Title: TMCO1 (Calcium load-activated calcium channel) in Homo sapiens (entries 1 to 264 of 793)

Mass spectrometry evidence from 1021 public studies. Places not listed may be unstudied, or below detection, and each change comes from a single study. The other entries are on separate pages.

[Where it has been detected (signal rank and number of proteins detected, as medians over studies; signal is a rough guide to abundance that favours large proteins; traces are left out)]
- HMy2.C1R cells [rank 230 of 7700 (1 study)]
- skin organoid epidermis [rank 230 of 7100 (1 study)]
- SW1463 cells [rank 410 of 8600 (1 study)]
- PEO1 cells [rank 450 of 6300 (1 study)]
- diffuse intrinsic pontine glioma cells [rank 290 of 2600 (1 study)]
- NCI-H660 cells [rank 600 of 9500 (1 study)]
- BxPC-3 cells [rank 370 of 3400 (2 studies)]
- HT-29 cells [rank 590 of 7500 (5 studies, 92 to 3000)]
- NCI-H23 cells [rank 530 of 5400 (2 studies, 270 to 790)]
- OV231 cells [rank 640 of 7200 (1 study)]
- IMR-90 cells [rank 660 of 7500 (1 study)]
- colorectal cancer organoids [rank 620 of 6400 (1 study)]
- MKN45 cells [rank 390 of 2400 (1 study)]
- A549-ACE2 cells (Homo sapiens with Severe acute respiratory syndrome-related coronavirus) [rank 640 of 5700 (1 study)]
- glioblastoma stem cells [rank 460 of 2900 (2 studies, 440 to 490)]
- iPSC-derived endothelial cells [rank 740 of 6700 (1 study)]
- pelvis bone marrow [rank 660 of 5500 (1 study)]
- OVCAR-3 cells [rank 840 of 8700 (2 studies, 540 to 1100)]
- microglia [rank 780 of 7200 (1 study)]
- KM12 cells [rank 680 of 5500 (2 studies, 550 to 820)]
- NUGC-4 cells [rank 450 of 2300 (1 study)]
- HEK293 Flp-In cells [rank 900 of 8400 (1 study)]
- AGS cells [rank 720 of 5300 (3 studies, 430 to 1600)]
- MV4-11 cells [rank 830 of 6300 (6 studies, 400 to 2400)]
- PSN1 cells [rank 1000 of 8900 (1 study)]
- Huh7 cells (Homo sapiens with Dengue virus) [rank 460 of 1800 (1 study)]
- exocrine pancreas [rank 820 of 5800 (2 studies, 790 to 860)]
- MCF7-TR cells [rank 390 of 1300 (1 study)]
- RCC4 cells [rank 880 of 6300 (1 study)]
- RD cells [rank 970 of 7700 (2 studies, 770 to 1200)]
- SK-MEL-2 cells [rank 890 of 6600 (1 study)]
- T24 cells [rank 840 of 5700 (3 studies, 460 to 3600)]
- Huh7 cells [rank 940 of 7200 (11 studies, middle half 690 to 1300)]
- limbal epithelial stem cells [rank 730 of 4100 (1 study)]
- CuFi-5 cells [rank 700 of 3700 (1 study)]
- AC16 cells [rank 930 of 6500 (2 studies, 590 to 1300)]
- induced hepatocytes [rank 900 of 5900 (1 study)]
- JHOC-5 cells [rank 980 of 6900 (2 studies, 540 to 1400)]
- glioma stem cells [rank 990 of 7000 (3 studies, 880 to 1400)]
- MFM223 and MDA-MB-231 cells [rank 990 of 6900 (1 study)]
- Huh7 cells (Homo sapiens with Poliovirus) [rank 500 of 1800 (1 study)]
- LX-2 cells [rank 1000 of 7300 (2 studies, 710 to 1300)]
- primary hepatocytes [rank 890 of 5400 (2 studies, 790 to 980)]
- CD4+ CAR-T cells [rank 860 of 5100 (1 study)]
- NCI-H2030 cells [rank 940 of 5600 (2 studies, 920 to 960)]
- 3D bone model [rank 730 of 3300 (1 study)]
- SNU-423 cells [rank 1000 of 6600 (1 study)]
- Huh7 cells (Homo sapiens with Zika virus) [rank 540 of 1800 (1 study)]
- HFE145 cells [rank 630 of 2400 (1 study)]
- stratum corneum [rank 760 of 3500 (1 study)]
- cardiac fibroblasts [rank 820 of 3900 (1 study)]
- A431 cells [rank 1000 of 6200 (4 studies, 910 to 1100)]
- SW620 cells [rank 1100 of 6500 (5 studies, 680 to 4700)]
- prostate cancer cells [rank 1100 of 7100 (3 studies, 340 to 1300)]
- BE(2)-C cells [rank 1200 of 7400 (1 study)]
- vertebra bone marrow [rank 1000 of 5400 (1 study)]
- BLM cells [rank 1200 of 7700 (1 study)]
- cholangiocytes [rank 1200 of 7500 (1 study)]
- OVSAHO cells [rank 960 of 5000 (1 study)]
- SK-MEL-239 cells [rank 940 of 4700 (1 study)]
- articular chondrocytes [rank 1200 of 7200 (1 study)]
- ACH-3P cells [rank 710 of 2600 (1 study)]
- gastric tumor tissue [rank 540 of 1500 (1 study)]
- trophectoderm-like cells [rank 1300 of 8600 (1 study)]
- HaCaT cells [rank 1200 of 7100 (4 studies, 670 to 2900)]
- HSC-6 cells [rank 810 of 3200 (1 study)]
- H1944 cells [rank 730 of 2700 (1 study)]
- HFF-1 cells [rank 1000 of 5400 (3 studies, 750 to 2000)]
- Ishikawa cells [rank 1000 of 5400 (2 studies, 790 to 1300)]
- SK-MEL-147 cells [rank 1300 of 8000 (1 study)]
- intestinal organoid monolayers (Homo sapiens with microbial community) [rank 1200 of 6300 (1 study)]
- THP-1 macrophages [rank 1000 of 4900 (7 studies, 460 to 3800)]
- HL-60 cells [rank 1100 of 5500 (4 studies, 260 to 3300)]
- Hep3B2.1-7 cells [rank 1200 of 6600 (1 study)]
- C3A cells [rank 890 of 3400 (1 study)]
- HepG2 cells [rank 1200 of 5900 (20 studies, middle half 800 to 1800)]
- MEG-01 cells [rank 1300 of 7300 (2 studies, 1200 to 1400)]
- bone marrow [rank 970 of 3800 (2 studies, 920 to 1000)]
- mature monocyte-derived dendritic cells (Homo sapiens with human herpesvirus 2) [rank 970 of 3800 (1 study)]
- U-87 MG cells [rank 1100 of 5200 (4 studies, 240 to 2400)]
- H4 neuroglioma cells [rank 920 of 3500 (1 study)]
- H460 cells [rank 1100 of 4800 (2 studies, 930 to 1200)]
- kidney [rank 1200 of 5400 (2 studies, 1000 to 1300)]
- Panc-1 cells [rank 1300 of 6600 (5 studies, 1000 to 3100)]
- HCC1937 cells [rank 1000 of 4100 (1 study)]
- monocyte-derived macrophages [rank 1000 of 4300 (9 studies, middle half 830 to 1400)]
- SCC61 cells [rank 920 of 3300 (1 study)]
- LGG275 astrocytoma cells [rank 1200 of 5300 (1 study)]
- HGEK-16 gingival keratinocytes (Homo sapiens with Aggregatibacter actinomycetemcomitans) [rank 940 of 3300 (1 study)]
- LS174T cells [rank 1300 of 6000 (1 study)]
- peripheral blood mononuclear cells [rank 1200 of 5200 (3 studies, 1200 to 2900)]
- bile duct [rank 1100 of 4600 (1 study)]
- rectal cancer [rank 1000 of 4000 (1 study)]
- intracellular in epithelial cells (Pseudomonas aeruginosa with Homo sapiens) [rank 1100 of 4200 (1 study)]
- iPSC-derived dopaminergic neurons [rank 1500 of 8800 (1 study)]
- T47D cells [rank 1000 of 3800 (5 studies, 360 to 2700)]
- patient-derived tumoroids [rank 1400 of 6600 (1 study)]
- HGEK-16 gingival keratinocytes (Homo sapiens with Aggregatibacter aphrophilus) [rank 960 of 3300 (1 study)]
- ChiPS4 cells [rank 1000 of 3900 (1 study)]
- iPSC-derived cardioids [rank 1100 of 4600 (1 study)]
- Purkinje cells [rank 970 of 3400 (1 study)]
- mature monocyte-derived dendritic cells [rank 1000 of 3800 (1 study)]
- SK-N-BE(2)-C cells [rank 1200 of 4700 (1 study)]
- EGI-1 cells [rank 1300 of 5800 (1 study)]
- A549 cells [rank 1300 of 6300 (25 studies, middle half 910 to 2600)]
- teratoma [rank 1000 of 3400 (1 study)]
- MNT-1 cells [rank 1300 of 5800 (2 studies, 1100 to 1500)]
- PC-3 cells [rank 1300 of 5800 (10 studies, middle half 930 to 1500)]
- OECM-1 cells [rank 1400 of 6700 (1 study)]
- fibroblasts [rank 1300 of 6000 (4 studies, 930 to 3900)]
- pluripotent stem cells [rank 1300 of 5600 (1 study)]
- organotypic epidermis [rank 1400 of 6700 (1 study)]
- MOLM-13 cells [rank 1300 of 5800 (3 studies, 380 to 1800)]
- CD8+ CAR-T cells [rank 1400 of 6400 (1 study)]
- THP-1 cells [rank 1200 of 4400 (19 studies, middle half 930 to 1700)]
- HEK293A cells [rank 1200 of 4400 (1 study)]
- H441 cells [rank 1600 of 7600 (3 studies, 1100 to 2000)]
- HPNE cells [rank 1300 of 4900 (1 study)]
- SK-MEL-28 cells [rank 1500 of 7000 (2 studies, 880 to 2100)]
- monocytes [rank 960 of 2800 (3 studies, 960 to 1800)]
- U251 cells [rank 1300 of 5400 (3 studies, 760 to 2500)]
- PL-21 cells [rank 1400 of 5700 (1 study)]
- A549 cells (Homo sapiens with Influenza B virus) [rank 1300 of 5300 (1 study)]
- mature monocyte-derived dendritic cells (Homo sapiens with human herpesvirus 1) [rank 1100 of 3800 (1 study)]
- iPSC-derived neural stem cells (Homo sapiens with Zika virus) [rank 710 of 1500 (1 study)]
- blood outgrowth endothelial cells [rank 1700 of 8300 (1 study)]
- leukemic stem/progenitor cells [rank 1600 of 7800 (1 study)]
- HGEK-16 gingival keratinocytes [rank 1000 of 3100 (1 study)]
- peripheral blood AML blasts [rank 1400 of 5500 (1 study)]
- lung microvascular endothelial cells [rank 1300 of 4600 (1 study)]
- U1 cells (Homo sapiens with Human immunodeficiency virus 1) [rank 1500 of 6400 (1 study)]
- umbilical vein endothelial cells [rank 1400 of 5400 (5 studies, 970 to 1900)]
- KM12C cells [rank 1600 of 6800 (1 study)]
- Calu-3 cells [rank 1600 of 7400 (2 studies, 870 to 2400)]
- NCI-H1975 cells [rank 1400 of 5500 (2 studies)]
- SU.86.86 cells [rank 1700 of 7900 (1 study)]
- NUGC cells [rank 900 of 2200 (1 study)]
- cardiac endothelial cells [rank 1700 of 8400 (1 study)]
- iPSC-derived neural stem cells (Homo sapiens with Dengue virus) [rank 740 of 1500 (1 study)]
- LNCaP cells [rank 1500 of 6100 (6 studies, 800 to 4100)]
- OCI cells [rank 1000 of 2900 (1 study)]
- iPSC-derived neural stem cells [rank 740 of 1500 (1 study)]
- MCF10A cells [rank 1400 of 5600 (9 studies, middle half 1200 to 1800)]
- RPMI-8226 cells [rank 1500 of 6200 (2 studies, 1100 to 1900)]
- DAOY cells [rank 1500 of 5900 (2 studies, 900 to 2100)]
- brain endothelial cells [rank 1800 of 8500 (1 study)]
- glioblastoma cells [rank 1400 of 5000 (4 studies, 940 to 2700)]
- HGEK-16 gingival keratinocytes (Homo sapiens with Aggregatibacter aphrophilus with Aggregatibacter actinomycetemcomitans) [rank 1100 of 3300 (1 study)]
- liver metastasis [rank 1600 of 7000 (1 study)]
- MCF-7 cells [rank 1300 of 4600 (26 studies, middle half 1000 to 2400)]
- Huh-7 Lunet cells [rank 1000 of 2700 (1 study)]
- pelvis [rank 1400 of 5400 (1 study)]
- endothelial colony forming cells [rank 1800 of 8300 (1 study)]
- OPM-2 cells [rank 1800 of 8100 (1 study)]
- MDA-MB-415 cells [rank 1300 of 4000 (1 study)]
- SCC-25 cells [rank 1100 of 3300 (1 study)]
- LNCaP AI cells [rank 1600 of 6700 (1 study)]
- OV81.2 cells [rank 1700 of 7200 (1 study)]
- liver endothelial cells [rank 1800 of 8400 (1 study)]
- LPS141 cells [rank 1600 of 6600 (1 study)]
- K562 cells [rank 1700 of 6900 (17 studies, middle half 1100 to 2400)]
- monocytes (Homo sapiens with Zika virus) [rank 1100 of 2800 (1 study)]
- U937 cells [rank 1500 of 5400 (6 studies, 430 to 2400)]
- liver spheroids [rank 1200 of 3700 (2 studies, 640 to 1800)]
- BT-20 cells [rank 1600 of 6000 (2 studies, 500 to 2600)]
- PLB-985 cells [rank 1600 of 5900 (1 study)]
- HepaRG cells [rank 940 of 2100 (2 studies, 790 to 1100)]
- EBC-1 cells [rank 1700 of 7100 (1 study)]
- Jurkat cells [rank 1600 of 6500 (11 studies, middle half 1400 to 2400)]
- macrophages [rank 1300 of 3900 (1 study)]
- hTERT-BJ-5ta fibroblasts [rank 980 of 2300 (1 study)]
- pancreatic stellate cells [rank 1300 of 4200 (1 study)]
- CD4+ T cells [rank 1800 of 7700 (2 studies, 380 to 3200)]
- pancreas [rank 1600 of 6200 (3 studies, 540 to 3300)]
- bladder cancer cell lines [rank 1400 of 4900 (1 study)]
- monocyte-derived mature dendritic cells (Homo sapiens with Human alphaherpesvirus 2) [rank 1300 of 3900 (1 study)]
- COR-L24 cells [rank 1900 of 8500 (1 study)]
- H1299 cells [rank 1800 of 7300 (3 studies, 1200 to 2000)]
- VCaP cells [rank 1600 of 6300 (2 studies, 1500 to 1800)]
- lung endothelial cells [rank 1900 of 8500 (1 study)]
- DU145 cells [rank 1600 of 6200 (2 studies, 1200 to 2100)]
- kidney endothelial cells [rank 1900 of 8500 (1 study)]
- monocyte-derived mature dendritic cells [rank 1300 of 3900 (1 study)]
- SW480 cells [rank 1700 of 6500 (9 studies, middle half 1000 to 3300)]
- MM6 cells [rank 1600 of 5900 (1 study)]
- blood neutrophils [rank 1300 of 4000 (6 studies, 860 to 1900)]
- MUTZ-3 cells [rank 1400 of 4200 (1 study)]
- skin tumor [rank 1700 of 6500 (1 study)]
- HCT-15 cells [rank 1600 of 5400 (1 study)]
- MIA PaCa-2 cells [rank 1600 of 5600 (8 studies, middle half 1400 to 2200)]
- thoracic aorta [rank 1800 of 6800 (1 study)]
- epidermis [rank 920 of 1900 (1 study)]
- U2OS cells [rank 1600 of 5800 (10 studies, middle half 1300 to 2000)]
- TT cells [rank 1900 of 8100 (1 study)]
- MDA-MB-231 cells [rank 1500 of 4700 (30 studies, middle half 1100 to 2200)]
- H1975 cells [rank 1200 of 3000 (1 study)]
- RH36 cells [rank 1400 of 4300 (1 study)]
- monocyte-derived mature dendritic cells (Homo sapiens with Human alphaherpesvirus 1) [rank 1300 of 3900 (1 study)]
- Calu-3 cells (Homo sapiens with Severe acute respiratory syndrome coronavirus 2) [rank 1900 of 7400 (4 studies, 150 to 4200)]
- KM12SM cells [rank 1800 of 6700 (1 study)]
- Huh7 cells (Homo sapiens with Severe acute respiratory syndrome coronavirus 2) [rank 1700 of 5900 (2 studies, 830 to 2500)]
- 293T cells (Homo sapiens with Severe acute respiratory syndrome coronavirus 2) [rank 1900 of 7600 (1 study)]
- 293T cells [rank 1900 of 7600 (1 study)]
- 1411H cells [rank 1000 of 2100 (1 study)]
- podocytes [rank 1100 of 2700 (2 studies, 1000 to 1300)]
- QBI-293 cells [rank 1800 of 7000 (1 study)]
- Mono-Mac-6 cells [rank 1700 of 6000 (1 study)]
- jejunal enterocytes [rank 1700 of 6200 (1 study)]
- 22Rv1 cells [rank 1600 of 5100 (9 studies, middle half 1200 to 2200)]
- PNT1A cells [rank 1600 of 5300 (1 study)]
- HFF-1 cells (Homo sapiens with Human betaherpesvirus 5) [rank 1600 of 5100 (1 study)]
- low-grade serous ovarian carcinoma cell lines [rank 1600 of 5500 (1 study)]
- induced pluripotent stem cells [rank 1900 of 7500 (16 studies, middle half 1500 to 2700)]
- UMRC-2 cells [rank 1100 of 2400 (1 study)]
- SK-HEP-1 cells [rank 1300 of 3600 (1 study)]
- HEK293 cells [rank 1700 of 6000 (41 studies, middle half 1200 to 2200)]
- DLD-1 cells [rank 1500 of 4600 (7 studies, 420 to 2500)]
- iPSC-derived macrophages [rank 1500 of 4500 (4 studies, 760 to 3900)]
- SK-N-BE(2) cells [rank 1800 of 6600 (2 studies, 1300 to 2400)]
- HPAF-II cells [rank 1600 of 4900 (1 study)]
- cultured cancer cells [rank 2000 of 8300 (1 study)]
- skull bone marrow [rank 1500 of 4300 (1 study)]
- amniotic fluid cells [rank 1200 of 2700 (1 study)]
- sputum [rank 1100 of 2200 (2 studies, 1000 to 1100)]
- dermal microvascular endothelial cells [rank 1800 of 6700 (2 studies, 680 to 3000)]
- esophagus [rank 1500 of 4600 (4 studies, 550 to 2000)]
- neural progenitor cells [rank 1900 of 7300 (3 studies, 1700 to 3000)]
- gastric cancer cell lines [rank 2000 of 7500 (1 study)]
- EA.hy926 cells [rank 2000 of 7900 (2 studies, 1600 to 2500)]
- NCI-H292 cells [rank 1000 of 2000 (1 study)]
- HaCaT cells (Homo sapiens with Human alphaherpesvirus 1) [rank 1700 of 5800 (1 study)]
- THP-1 cells (Homo sapiens with Mycobacterium marinum) [rank 1300 of 3100 (1 study)]
- sperm [rank 1500 of 4500 (4 studies, 1300 to 1600)]
- colon organoids [rank 1700 of 5400 (2 studies)]
- tumor-associated macrophages [rank 1600 of 4700 (2 studies, 1400 to 1700)]
- oral squamous cell carcinoma [rank 1600 of 4600 (1 study)]
- gingival fibroblasts (Homo sapiens with Human alphaherpesvirus 1) [rank 1700 of 5200 (1 study)]
- T-REx-293 cells [rank 2000 of 7100 (2 studies, 1700 to 2200)]
- CaOV3 cells [rank 1700 of 5000 (1 study)]
- skin [rank 1700 of 5000 (4 studies, 640 to 3500)]
- hepatocyte-like cells [rank 1300 of 3300 (1 study)]
- iPSC-derived cardiomyocyte differentiation culture [rank 1600 of 4400 (1 study)]
- OE33 cells [rank 1700 of 5500 (1 study)]
- neutrophils [rank 1300 of 3200 (3 studies, 850 to 1400)]
- SH-SY5Y cells [rank 2100 of 7500 (12 studies, middle half 1500 to 3000)]
- Huh7 cells (Homo sapiens with MERS coronavirus) [rank 2000 of 6900 (1 study)]
- ABC-1 cells [rank 1400 of 3300 (1 study)]
- HUVEC [rank 1900 of 6500 (5 studies, 530 to 3900)]
- MKN cells [rank 1100 of 2200 (1 study)]
- myotubes [rank 1200 of 2500 (1 study)]
- T cells [rank 1500 of 4000 (7 studies, 760 to 2600)]
- Caco-2 cells [rank 1600 of 4500 (5 studies, 50 to 2900)]
- hepatocytes [rank 1400 of 3500 (7 studies, 1100 to 1900)]
- NCI-H1650 cells [rank 1400 of 3300 (1 study)]
- pancreatic islets [rank 1800 of 5800 (2 studies, 1600 to 2100)]
- hepatic stellate cells [rank 1900 of 6400 (1 study)]
- NIH:OVCAR-3 cells [rank 1700 of 4900 (1 study)]
- lymphoma cell lines [rank 2300 of 9100 (1 study)]
- HepAD38 cells [rank 1600 of 4400 (1 study)]
- glioblastoma primary cells [rank 1400 of 3200 (1 study)]
- LN-229 cells [rank 1300 of 2900 (1 study)]
- SKM-1 cells [rank 1900 of 6000 (1 study)]
- C-28/I2 cells [rank 1500 of 3800 (1 study)]
- NCI-H838 cells [rank 1400 of 3100 (1 study)]